**C3/C5 convertase (LOC106569366) in Salmo salar**

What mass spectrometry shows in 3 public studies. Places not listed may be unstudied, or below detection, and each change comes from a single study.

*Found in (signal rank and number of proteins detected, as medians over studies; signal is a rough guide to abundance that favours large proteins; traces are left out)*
blood serum [#75 of 440 (1 study)]
blood plasma [#110 of 370 (1 study)]
pituitary gland [#4400 of 9400 (1 study)]